SpCas9-Flag interacting proteins in human DU145 prostate cancer cells [1-145 of 290]

Human DU145 prostate cancer cells were given either a lentivirus expressing Flag-tagged Streptococcus pyogenes Cas9 (SpCas9) or a matching control virus lacking the Cas9 coding sequence. Anti-Flag immunoprecipitates from both were compared to find proteins that co-purify with Cas9. SpCas9 is the bacterial RNA-guided DNA endonuclease used for CRISPR gene editing, and stable Cas9 expression was reported to increase growth of these cells.

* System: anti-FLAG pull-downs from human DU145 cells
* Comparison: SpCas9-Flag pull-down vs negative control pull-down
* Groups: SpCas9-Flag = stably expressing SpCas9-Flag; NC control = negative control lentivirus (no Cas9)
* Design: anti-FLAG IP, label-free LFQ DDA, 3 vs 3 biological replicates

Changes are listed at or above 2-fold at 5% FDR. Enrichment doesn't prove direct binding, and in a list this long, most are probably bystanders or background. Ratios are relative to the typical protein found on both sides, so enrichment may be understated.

Of 1272 proteins tested, 290 were enriched.

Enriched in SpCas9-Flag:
* DNA-directed RNA polymerase II subunit RPB2 (POLR2B) [P30876] | 240-fold, 3/3 agree
* Ribosomal protein eL22-like (RPL22L1) [Q6P5R6] | 230-fold, 3/3 agree
* Parafibromin (CDC73) [Q6P1J9] | 130-fold, 3/3 agree
* Spliceosome RNA helicase DDX39B (DDX39B) [Q13838] | 120-fold, 3/3 agree
* DNA-directed RNA polymerase II subunit RPB1 (POLR2A) [P24928] | 110-fold, 3/3 agree
* RNA polymerase-associated protein CTR9 homolog (CTR9) [Q6PD62] | 31-fold, 3/3 agree
* Apoptotic chromatin condensation inducer in the nucleus (ACIN1) [Q9UKV3] | 24-fold, 3/3 agree
* DNA dC->dU-editing enzyme APOBEC-3B (APOBEC3B) [Q9UH17] | 22-fold, 3/3 agree
* Transcription elongation factor SPT5 (SUPT5H) [O00267] | 21-fold, 3/3 agree
* Polymerase delta-interacting protein 3 (POLDIP3) [Q9BY77] | 18-fold, 3/3 agree
* Chromobox protein homolog 5 (CBX5) [P45973] | 18-fold, 3/3 agree
* ATP-dependent RNA helicase DDX39A (DDX39A) [O00148] | 17-fold, 3/3 agree
* Scaffold attachment factor B2 (SAFB2) [Q14151] | 14-fold, 3/3 agree
* Heterogeneous nuclear ribonucleoprotein H3 (HNRNPH3) [P31942] | 14-fold, 3/3 agree
* Enhancer of rudimentary homolog (ERH) [P84090] | 14-fold, 3/3 agree
* Histone H2B type 1-B (H2BC3/H2BC21/H2BC17/…) [P33778] | 13-fold, 3/3 agree
* Pre-mRNA-processing factor 40 homolog A (PRPF40A) [O75400] | 12-fold, 3/3 agree
* Small ribosomal subunit protein mS31 (MRPS31) [Q92665] | 11-fold, 3/3 agree
* UAP56-interacting factor (FYTTD1) [Q96QD9] | 11-fold, 3/3 agree
* Pinin (PNN) [Q9H307] | 10-fold, 3/3 agree
* Protein IWS1 homolog (IWS1) [Q96ST2] | 9.9-fold, 3/3 agree
* RNA-binding protein with serine-rich domain 1 (RNPS1) [Q15287] | 9.7-fold, 3/3 agree
* Serine/arginine-rich splicing factor 3 (SRSF3) [P84103] | 9.7-fold, 3/3 agree
* Chromobox protein homolog 3 (CBX3) [Q13185] | 9.1-fold, 3/3 agree
* Remodeling and spacing factor 1 (RSF1) [Q96T23] | 9.1-fold, 3/3 agree
* Core histone macro-H2A.1 (MACROH2A1) [O75367] | 9-fold, 3/3 agree
* Histone H3.3 (H3-3A) [P84243] | 8.6-fold, 3/3 agree
* Heterogeneous nuclear ribonucleoprotein H2 (HNRNPH2) [P55795] | 8.6-fold, 3/3 agree
* YTH domain-containing protein 1 (YTHDC1) [Q96MU7] | 8.4-fold, 3/3 agree
* Protein mago nashi homolog 2 (MAGOHB) [Q96A72] | 8.4-fold, 3/3 agree
* Tudor-interacting repair regulator protein (NUDT16L1) [Q9BRJ7] | 8.1-fold, 3/3 agree
* Serine/arginine repetitive matrix protein 2 (SRRM2) [Q9UQ35] | 8-fold, 3/3 agree
* Histone acetyltransferase KAT7 (KAT7) [O95251] | 7.6-fold, 3/3 agree
* Cell division cycle and apoptosis regulator protein 1 (CCAR1) [Q8IX12] | 7.6-fold, 3/3 agree
* Pogo transposable element with ZNF domain (POGZ) [Q7Z3K3] | 7.4-fold, 3/3 agree
* DBIRD complex subunit ZNF326 (ZNF326) [Q5BKZ1] | 7.2-fold, 3/3 agree
* Transformer-2 protein homolog alpha (TRA2A) [Q13595] | 7-fold, 3/3 agree
* Small ribosomal subunit protein mS39 (PTCD3) [Q96EY7] | 7-fold, 3/3 agree
* WD repeat-containing protein 55 (WDR55) [Q9H6Y2] | 6.9-fold, 3/3 agree
* Serine/arginine-rich splicing factor 9 (SRSF9) [Q13242] | 6.5-fold, 3/3 agree
* Eukaryotic translation initiation factor 3 subunit H (EIF3H) [O15372] | 6.2-fold, 3/3 agree
* Serine/arginine-rich splicing factor 1 (SRSF1) [Q07955] | 6-fold, 3/3 agree
* Putative RNA-binding protein 15B (RBM15B) [Q8NDT2] | 6-fold, 3/3 agree
* Plakophilin-3 (PKP3) [Q9Y446] | 5.9-fold, 3/3 agree
* Heterogeneous nuclear ribonucleoprotein A3 (HNRNPA3) [P51991] | 5.9-fold, 3/3 agree
* Transcription factor 20 (TCF20) [Q9UGU0] | 5.9-fold, 3/3 agree
* Chromobox protein homolog 1 (CBX1) [P83916] | 5.9-fold, 3/3 agree
* Heterogeneous nuclear ribonucleoprotein H (HNRNPH1) [P31943] | 5.8-fold, 3/3 agree
* LanC-like protein 2 (LANCL2) [Q9NS86] | 5.8-fold, 3/3 agree
* Heterogeneous nuclear ribonucleoprotein U-like protein 2 (HNRNPUL2) [Q1KMD3] | 5.8-fold, 3/3 agree
* Zinc finger protein 280C (ZNF280C) [Q8ND82] | 5.7-fold, 3/3 agree
* E3 ubiquitin-protein ligase RING1 (RING1) [Q06587] | 5.6-fold, 3/3 agree
* Histone-lysine N-methyltransferase NSD2 (NSD2) [O96028] | 5.5-fold, 3/3 agree
* G-rich sequence factor 1 (GRSF1) [Q12849] | 5.5-fold, 3/3 agree
* RNA-binding motif protein, X chromosome (RBMX) [P38159] | 5.4-fold, 3/3 agree
* Chromodomain-helicase-DNA-binding protein 4 (CHD4) [Q14839] | 5.3-fold, 3/3 agree
* Eukaryotic translation initiation factor 3 subunit K (EIF3K) [Q9UBQ5] | 5.3-fold, 3/3 agree
* TNF receptor-associated factor 4 (TRAF4) [Q9BUZ4] | 5.2-fold, 3/3 agree
* Zinc finger protein 800 (ZNF800) [Q2TB10] | 5.2-fold, 3/3 agree
* S-phase kinase-associated protein 1 (SKP1) [P63208] | 5.2-fold, 2/2 agree
* Helicase MOV-10 (MOV10) [Q9HCE1] | 5.2-fold, 3/3 agree
* Zinc finger protein 638 (ZNF638) [Q14966] | 5.1-fold, 3/3 agree
* Serine/arginine-rich splicing factor 7 (SRSF7) [Q16629] | 5.1-fold, 3/3 agree
* Eukaryotic translation initiation factor 3 subunit I (EIF3I) [Q13347] | 5.1-fold, 3/3 agree
* Small ribosomal subunit protein mS29 (DAP3) [P51398] | 5-fold, 3/3 agree
* RNA-binding protein 15 (RBM15) [Q96T37] | 5-fold, 3/3 agree
* Dual specificity protein kinase CLK4 (CLK4) [Q9HAZ1] | 4.9-fold, 3/3 agree
* Dual specificity protein kinase CLK3 (CLK3) [P49761] | 4.9-fold, 3/3 agree
* Heterogeneous nuclear ribonucleoprotein F (HNRNPF) [P52597] | 4.9-fold, 3/3 agree
* Eukaryotic initiation factor 4A-III (EIF4A3) [P38919] | 4.9-fold, 3/3 agree
* Eukaryotic translation initiation factor 3 subunit A (EIF3A) [Q14152] | 4.9-fold, 3/3 agree
* Protein PRRC2C (PRRC2C) [Q9Y520] | 4.8-fold, 3/3 agree

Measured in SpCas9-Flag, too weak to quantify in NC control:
* Thyroid hormone receptor-associated protein 3 (THRAP3) [Q9Y2W1] | 3/3 replicates
* Bcl-2-associated transcription factor 1 (BCLAF1) [Q9NYF8] | 3/3 replicates
* Zinc finger Ran-binding domain-containing protein 2 (ZRANB2) [O95218] | 3/3 replicates
* RNA-binding protein Raly (RALY) [Q9UKM9] | 3/3 replicates
* RNA polymerase-associated protein RTF1 homolog (RTF1) [Q92541] | 3/3 replicates
* Histone deacetylase complex subunit SAP18 (SAP18) [O00422] | 3/3 replicates
* Surfeit locus protein 6 (SURF6) [O75683] | 3/3 replicates
* Plakophilin-2 (PKP2) [Q99959] | 3/3 replicates
* RNA polymerase-associated protein LEO1 (LEO1) [Q8WVC0] | 3/3 replicates
* Serine/arginine-rich splicing factor 8 (SRSF8) [Q9BRL6] | 3/3 replicates
* Nuclear ubiquitous casein and cyclin-dependent kinase substrate 1 (NUCKS1) [Q9H1E3] | 3/3 replicates
* Zinc finger CCCH domain-containing protein 18 (ZC3H18) [Q86VM9] | 3/3 replicates
* Pre-mRNA-splicing regulator WTAP (WTAP) [Q15007] | 3/3 replicates
* Regulation of nuclear pre-mRNA domain-containing protein 1B (RPRD1B) [Q9NQG5] | 3/3 replicates
* BUD13 homolog (BUD13) [Q9BRD0] | 3/3 replicates
* Chromosome alignment-maintaining phosphoprotein 1 (CHAMP1) [Q96JM3] | 3/3 replicates
* DNA-directed RNA polymerase II subunit RPB9 (POLR2I) [P36954] | 3/3 replicates
* DNA-directed RNA polymerase II subunit RPB3 (POLR2C) [P19387] | 3/3 replicates
* Semaphorin-3B (SEMA3B) [Q13214] | 3/3 replicates
* Microfibrillar-associated protein 1 (MFAP1) [P55081] | 3/3 replicates
* Keratin, type I cytoskeletal 19 (KRT19) [P08727] | 3/3 replicates
* U2 small nuclear ribonucleoprotein auxiliary factor 35 kDa subunit-related protein 2 (ZRSR2/ZRSR2P1) [Q15696] | 3/3 replicates
* Metalloproteinase inhibitor 3 (TIMP3) [P35625] | 3/3 replicates
* Protein SCAF11 (SCAF11) [Q99590] | 3/3 replicates
* mRNA decay activator protein ZFP36L1 (ZFP36L1) [Q07352] | 3/3 replicates
* DNA-directed RNA polymerase II subunit RPB11-a (POLR2J/POLR2J3/POLR2J2) [P52435] | 3/3 replicates
* Interferon-related developmental regulator 1 (IFRD1) [O00458] | 3/3 replicates
* DNA-directed RNA polymerase II subunit RPB4 (POLR2D) [O15514] | 3/3 replicates
* Small ribosomal subunit protein uS3m (MRPS24) [Q96EL2] | 3/3 replicates
* DNA-directed RNA polymerase II subunit RPB7 (POLR2G) [P62487] | 3/3 replicates
* Cyclin-L1 (CCNL1) [Q9UK58] | 3/3 replicates
* Tonsoku-like protein (TONSL) [Q96HA7] | 3/3 replicates
* Nuclear autoantigen Sp-100 (SP100) [P23497] | 3/3 replicates
* ATPase family AAA domain-containing protein 3A (ATAD3A) [Q9NVI7] | 3/3 replicates
* Periphilin-1 (PPHLN1) [Q8NEY8] | 3/3 replicates
* Thioredoxin-interacting protein (TXNIP) [Q9H3M7] | 3/3 replicates
* Coiled-coil domain-containing protein 71L (CCDC71L) [Q8N9Z2] | 3/3 replicates
* PHD finger protein 3 (PHF3) [Q92576] | 3/3 replicates
* Probable ATP-dependent RNA helicase DDX60-like (DDX60L) [Q5H9U9] | 3/3 replicates
* Ubiquitin carboxyl-terminal hydrolase 15 (USP15) [Q9Y4E8] | 3/3 replicates
* Glutaminyl-peptide cyclotransferase (QPCT) [Q16769] | 3/3 replicates
* Cleavage and polyadenylation specificity factor subunit 1 (CPSF1) [Q10570] | 3/3 replicates
* Cleavage and polyadenylation specificity factor subunit 3 (CPSF3) [Q9UKF6] | 3/3 replicates
* NK-tumor recognition protein (NKTR) [P30414] | 3/3 replicates
* Laminin subunit beta-3 (LAMB3) [Q13751] | 3/3 replicates
* Epidermal growth factor receptor kinase substrate 8-like protein 3 (EPS8L3) [Q8TE67] | 3/3 replicates
* Chromobox protein homolog 2 (CBX2) [Q14781] | 3/3 replicates
* Glypican-1 (GPC1) [P35052] | 3/3 replicates
* DNA-binding protein SATB2 (SATB2) [Q9UPW6] | 3/3 replicates
* Zinc finger CCCH domain-containing protein 13 (ZC3H13) [Q5T200] | 3/3 replicates
* Inhibitor of growth protein 5 (ING5) [Q8WYH8] | 3/3 replicates
* Receptor-type tyrosine-protein phosphatase kappa (PTPRK) [Q15262] | 3/3 replicates
* Protein FAM83H (FAM83H) [Q6ZRV2] | 3/3 replicates
* Dolichyl-diphosphooligosaccharide--protein glycosyltransferase subunit STT3B (STT3B) [Q8TCJ2] | 3/3 replicates
* Laminin subunit gamma-2 (LAMC2) [Q13753] | 3/3 replicates
* Histone-lysine N-methyltransferase SUV39H2 (SUV39H2) [Q9H5I1] | 3/3 replicates
* PAX3- and PAX7-binding protein 1 (PAXBP1) [Q9Y5B6] | 3/3 replicates
* Msx2-interacting protein (SPEN) [Q96T58] | 3/3 replicates
* Oxygen-dependent coproporphyrinogen-III oxidase, mitochondrial (CPOX) [P36551] | 3/3 replicates
* Cyclin-L2 (CCNL2) [Q96S94] | 3/3 replicates
* Pituitary homeobox 3 (PITX3/PITX2/PITX1) [O75364] | 3/3 replicates
* Unconventional myosin-Id (MYO1D) [O94832] | 3/3 replicates
* Protein TASOR 2 (TASOR2) [Q5VWN6] | 3/3 replicates
* S-adenosylhomocysteine hydrolase-like protein 1 (AHCYL1) [O43865] | 3/3 replicates
* SWI/SNF-related matrix-associated actin-dependent regulator of chromatin subfamily A member 4 (SMARCA4) [P51532] | 3/3 replicates
* Zinc finger X-chromosomal protein (ZFX/ZFY) [P17010] | 3/3 replicates
* R3H and coiled-coil domain-containing protein 1 (R3HCC1) [Q9Y3T6] | 3/3 replicates
* Lysine-specific histone demethylase 1A (KDM1A) [O60341] | 3/3 replicates
* Cleavage and polyadenylation specificity factor subunit 2 (CPSF2) [Q9P2I0] | 3/3 replicates
* Dual specificity protein phosphatase 5 (DUSP5) [Q16690] | 3/3 replicates
* Laminin subunit alpha-3 (LAMA3) [Q16787] | 3/3 replicates
* Zinc finger protein 277 (ZNF277) [Q9NRM2] | 3/3 replicates
* Translocation protein SEC63 homolog (SEC63) [Q9UGP8] | 3/3 replicates

The most enriched proteins are nuclear transcription and mRNA-processing machinery: RNA polymerase II subunits (POLR2A, POLR2B), the PAF1 complex (CDC73, CTR9, LEO1, RTF1), TREX export factors (DDX39B, DDX39A, FYTTD1) and many splicing factors, along with histones and HP1 proteins (CBX3, CBX5). Because Cas9 binds nucleic acids, some of these associations may be bridged by RNA or DNA rather than direct protein contacts. Mitochondrial ribosomal proteins MRPS31 and MRPS18B also appear among the enriched proteins.